== Homo sapiens ZNF836 – Zinc finger protein 836 [Q6ZNA1] ==

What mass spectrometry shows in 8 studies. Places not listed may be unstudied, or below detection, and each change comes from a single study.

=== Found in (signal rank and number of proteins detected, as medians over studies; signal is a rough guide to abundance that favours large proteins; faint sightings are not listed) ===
* pericytes — #4000 of 6500 (1 study)
* MDA-MB-468 cells — #5300 of 11000 (1 study)
* pericytes (Homo sapiens with Human immunodeficiency virus 1 with Severe acute respiratory syndrome coronavirus 2) — #4300 of 6500 (1 study)
* pericytes (Homo sapiens with Severe acute respiratory syndrome coronavirus 2) — #4400 of 6500 (1 study)
* LM2 cells — #5000 of 7400 (1 study)
* Huh7 cells — #5100 of 7600 (1 study)
* Huh7 cells (Homo sapiens with Severe acute respiratory syndrome coronavirus 2) — #5300 of 7600 (1 study)

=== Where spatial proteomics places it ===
* nucleus — NCI-H2009 cells, NCI-H727 cells

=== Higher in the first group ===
* large cell neuroendocrine carcinoma vs adenocarcinoma — early-stage non-small cell lung cancer tumours — 1.7-fold (n=10)

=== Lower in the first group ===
* day 1 vs day 0 of neuronal differentiation — H9 human embryonic stem cells differentiating into induced neurons by NGN2 induction — 2-fold (n=2)
* day 2 vs day 0 of neuronal differentiation — H9 human embryonic stem cells differentiating into induced neurons by NGN2 induction — 5.1-fold (n=2)
* day 4 vs day 0 of neuronal differentiation — H9 human embryonic stem cells differentiating into induced neurons by NGN2 induction — 7-fold (n=2)
* day 6 vs day 0 of neuronal differentiation — H9 human embryonic stem cells differentiating into induced neurons by NGN2 induction — 5.8-fold (n=2); this study has 3 more such comparisons
* IFN-γ (48 h) vs no IFN-γ, both with negative control siRNA — human NCI-H1944 lung adenocarcinoma cells — 1.3-fold (n=3)
* compound T (48 h) vs DMSO — human NCI-H660 cells — quantified only in H660 DMSO (n=3)